## Mus musculus Desmin (Des) [P31001] (entries 1 to 159 of 319)

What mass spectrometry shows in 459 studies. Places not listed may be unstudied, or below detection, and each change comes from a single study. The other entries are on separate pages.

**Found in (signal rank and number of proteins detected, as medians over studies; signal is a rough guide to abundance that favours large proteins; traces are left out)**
- intestinal smooth muscle  rank 3 of 960 (1 study)
- large intestine  rank 11 of 7300 (1 study)
- colon  rank 8 of 3300 (12 studies, middle half 6 to 18)
- cecum  rank 10 of 4200 (1 study)
- colon (Mus musculus with Citrobacter rodentium)  rank 12 of 4700 (1 study)
- ileum  rank 11 of 1600 (3 studies, 8 to 180)
- stomach  rank 28 of 7700 (3 studies, 9 to 30)
- muscle stem cells  rank 25 of 5900 (2 studies)
- ileum (Mus musculus with Schistosoma mansoni)  rank 11 of 1100 (1 study)
- C2C12 myotubes  rank 21 of 3700 (4 studies, 3 to 73)
- primary myoblasts  rank 25 of 5000 (2 studies, 22 to 28)
- seminal vesicle  rank 10 of 560 (1 study)
- diaphragm  rank 34 of 6100 (1 study)
- mesangial cells  rank 37 of 3500 (1 study)
- prostate  rank 37 of 3100 (2 studies, 32 to 42)
- C2C12 cells  rank 52 of 6100 (2 studies, 28 to 76)
- jejunum  rank 46 of 4500 (4 studies, 12 to 130)
- cardiac outflow tract  rank 54 of 6200 (1 study)
- right atrium  rank 53 of 5500 (2 studies, 47 to 59)
- skeletal muscle fibers  rank 28 of 1500 (3 studies, 24 to 28)
- cecal submucosal edema  rank 34 of 2100 (1 study)
- flexor digitorum brevis muscle  rank 31 of 1700 (1 study)
- left ventricle  rank 54 of 4700 (6 studies, 22 to 220)
- muscle satellite cells  rank 42 of 2700 (1 study)
- small mesenteric artery  rank 27 of 1100 (1 study)
- heart  rank 48 of 3400 (38 studies, middle half 34 to 72)
- soleus muscle  rank 44 of 2700 (9 studies, middle half 22 to 65)
- intestine  rank 66 of 6000 (4 studies, 28 to 96)
- muscle-tendon junction  rank 50 of 3400 (1 study)
- right ventricle  rank 60 of 4800 (4 studies, 26 to 310)
- muscle  rank 54 of 3500 (3 studies, 54 to 270)
- distal colon  rank 72 of 6000 (1 study)
- cardiomyocytes  rank 42 of 1800 (3 studies, 36 to 140)
- granulosa cells  rank 60 of 3200 (1 study)
- triceps brachii muscle  rank 52 of 2000 (1 study)
- heart left ventricle  rank 59 of 2500 (8 studies, middle half 40 to 120)
- glomeruli  rank 120 of 9700 (1 study)
- tendon  rank 65 of 3000 (2 studies, 48 to 82)
- skeletal muscle  rank 66 of 3000 (18 studies, middle half 47 to 99)
- extensor digitorum longus muscle  rank 72 of 3400 (2 studies, 40 to 100)
- left atrium  rank 92 of 5300 (2 studies, 51 to 130)
- embryonic heart ventricle  rank 31 of 500 (1 study)
- gastrocnemius muscle  rank 68 of 2300 (8 studies, middle half 52 to 83)
- back skin  rank 91 of 3600 (1 study)
- tibialis anterior muscle  rank 66 of 1900 (4 studies, 44 to 110)
- intestinal crypt (Paneth cell-enriched)  rank 54 of 1000 (1 study)
- small intestine  rank 120 of 5200 (3 studies, 55 to 180)
- heart infarct border zone  rank 98 of 2900 (1 study)
- quadriceps muscle  rank 100 of 3100 (3 studies, 46 to 130)
- spleen  rank 160 of 7500 (9 studies, middle half 110 to 380)
- middle cerebral artery  rank 67 of 1100 (1 study)
- superior mesenteric artery  rank 120 of 2400 (1 study)
- forepaw  rank 140 of 3500 (1 study)
- intestinal villus  rank 77 of 1000 (1 study)
- kidney glomerulus  rank 230 of 8800 (1 study)
- rectus femoris muscle  rank 130 of 2700 (1 study)
- proximal colon  rank 220 of 5900 (1 study)
- lung  rank 220 of 5400 (20 studies, middle half 120 to 310)
- abscess interface (Mus musculus with Staphylococcus aureus)  rank 140 of 2200 (1 study)
- ovary  rank 260 of 6900 (2 studies, 52 to 470)
- aortic root  rank 170 of 2400 (1 study)
- thoracic aorta  rank 230 of 4400 (2 studies, 210 to 260)
- lung neutrophils  rank 220 of 3800 (1 study)
- lung fibroblasts  rank 300 of 7100 (1 study)
- intestinal dendritic cells  rank 92 of 580 (1 study)
- podocytes  rank 230 of 3500 (1 study)
- aortic arch  rank 200 of 1900 (2 studies, 200 to 210)
- lung tumor  rank 340 of 5000 (2 studies, 190 to 490)
- tail tendon  rank 250 of 2300 (1 study)
- circle of Willis  rank 320 of 4000 (1 study)
- C2C12 myoblasts  rank 220 of 1700 (1 study)
- humerus  rank 84 of 240 (1 study)
- heart endothelial cells  rank 160 of 820 (1 study)
- glomerulus  rank 380 of 4200 (5 studies, 150 to 1100)
- kidney abscess (Mus musculus with Staphylococcus aureus)  rank 270 of 2100 (1 study)
- liver sinusoidal endothelial cells  rank 520 of 6500 (1 study)
- forebrain  rank 580 of 7600 (1 study)
- skin  rank 340 of 2600 (4 studies, 200 to 620)
- pulmonary artery smooth muscle cells  rank 330 of 2200 (1 study)
- Th17 cells  rank 420 of 3100 (1 study)
- gonadal adipose tissue  rank 620 of 6400 (1 study)
- alveolar type 2 cells  rank 480 of 3700 (1 study)
- aorta  rank 420 of 2800 (6 studies, 160 to 840)
- intestinal crypts  rank 550 of 3800 (2 studies, 360 to 740)
- kidney cortex  rank 390 of 1800 (1 study)
- epididymal white adipose tissue  rank 760 of 4800 (5 studies, 17 to 1200)
- subcutaneous white adipose tissue  rank 910 of 6100 (3 studies, 820 to 3500)
- visceral adipose tissue  rank 960 of 6300 (2 studies, 410 to 1500)
- kidney (Mus musculus with Mouse kidney parvovirus)  rank 570 of 2100 (1 study)
- cochlea  rank 510 of 1300 (1 study)
- sublingual gland  rank 900 of 3900 (1 study)
- colon crypt stem cells  rank 610 of 1600 (1 study)
- subcutaneous adipose tissue  rank 1200 of 6200 (2 studies, 440 to 2000)
- thymus  rank 1400 of 7900 (2 studies, 1200 to 1600)
- colon absorptive progenitor cells  rank 630 of 1600 (1 study)
- kidney  rank 1100 of 5200 (21 studies, middle half 950 to 1600)
- Pfa1 embryonic fibroblasts  rank 690 of 1900 (1 study)
- spermatogonia  rank 1400 of 7300 (1 study)
- glomerular endothelial cells  rank 1000 of 4000 (1 study)
- forearm bone  rank 1300 of 6400 (1 study)
- cerebral microvessels  rank 790 of 2300 (1 study)
- neuroblastoma tumor  rank 1500 of 8200 (2 studies, 1100 to 1900)
- testis  rank 1300 of 5900 (7 studies, 240 to 3300)
- pericytes  rank 1200 of 5000 (1 study)
- lung endothelial cells  rank 530 of 900 (1 study)
- skeletal muscle endothelial cells  rank 500 of 810 (1 study)
- pancreas  rank 1600 of 7400 (2 studies, 1500 to 1700)
- brain endothelial cells  rank 1100 of 3700 (6 studies, 440 to 2400)
- head  rank 1500 of 5800 (1 study)
- cerebrospinal fluid  rank 1000 of 2800 (1 study)
- pelvis  rank 1600 of 6100 (1 study)
- liver  rank 1500 of 4900 (73 studies, middle half 1000 to 1700)
- bone marrow  rank 1100 of 2600 (3 studies, 400 to 1600)
- gonadal white adipocytes  rank 1900 of 7600 (1 study)
- trachea  rank 770 of 1300 (1 study)
- renal proximal tubule cells  rank 990 of 2000 (1 study)
- adipose tissue  rank 1800 of 6500 (1 study)
- embryonic fibroblasts  rank 1800 of 6400 (10 studies, middle half 840 to 2200)
- pancreatic epithelial cells  rank 1600 of 5400 (1 study)
- nucleus accumbens  rank 880 of 1500 (1 study)
- hepatocytes  rank 1700 of 5300 (2 studies, 1400 to 2000)
- brown adipose tissue  rank 1600 of 4600 (9 studies, middle half 1000 to 1900)
- cortical astrocytes  rank 2000 of 6500 (1 study)
- retina  rank 1900 of 6100 (3 studies, 1000 to 2300)
- back skin dermis  rank 1100 of 1900 (1 study)
- pancreatic islets  rank 2000 of 5900 (3 studies, 720 to 4800)
- sperm  rank 1700 of 4600 (2 studies, 1300 to 2200)
- submandibular gland  rank 1600 of 3900 (1 study)
- colon enterocytes  rank 1000 of 1500 (1 study)
- cortical GFP-negative cells  rank 1700 of 3900 (2 studies, 1200 to 2200)
- spinal cord  rank 2000 of 5400 (2 studies, 1000 to 3000)
- intestinal epithelial cells  rank 2400 of 7300 (1 study)
- embryo head  rank 2400 of 7400 (1 study)
- kidney tubules  rank 2200 of 6100 (2 studies)
- ear dermis  rank 1300 of 2000 (1 study)
- astrocytes  rank 2500 of 6800 (2 studies, 1700 to 3300)
- MH22a cells  rank 2400 of 6300 (1 study)
- colon epithelium (Mus musculus with Citrobacter rodentium)  rank 2400 of 6300 (1 study)
- CT26 cells  rank 1400 of 2100 (1 study)
- femur  rank 1900 of 3700 (2 studies, 470 to 3300)
- embryonic stem cells  rank 2700 of 6800 (3 studies, 1600 to 4100)
- bone marrow-derived macrophages  rank 2600 of 6200 (2 studies, 2100 to 3100)
- blood plasma  rank 1600 of 2400 (1 study)
- peritoneal mast cells  rank 2300 of 4700 (1 study)
- microglia  rank 2700 of 6700 (4 studies, 1000 to 4200)
- pancreatic ductal adenocarcinoma xenograft (Homo sapiens with Mus musculus)  rank 1800 of 2800 (1 study)
- peripheral nerve  rank 2000 of 2900 (1 study)
- olfactory bulb  rank 2600 of 5200 (2 studies, 1900 to 3400)
- colon epithelial cells  rank 2900 of 5800 (4 studies, 310 to 3800)
- peritoneal exudate cells  rank 2600 of 4700 (1 study)
- cerebellum  rank 3400 of 6800 (2 studies, 3200 to 3500)
- liver-recruited macrophages  rank 2800 of 4600 (1 study)
- hippocampus  rank 3300 of 6000 (9 studies, middle half 2700 to 3500)
- brain  rank 3500 of 6900 (11 studies, middle half 2800 to 4200)
- cytotoxic T cells  rank 3500 of 6800 (2 studies, 3200 to 3700)
- striatum  rank 3800 of 7800 (3 studies, 300 to 4500)
- frontal cortex  rank 3200 of 5400 (2 studies, 2800 to 3500)
- round spermatids  rank 3400 of 6100 (2 studies, 2800 to 4000)
- cerebral cortex  rank 3600 of 6500 (4 studies, 3100 to 4200)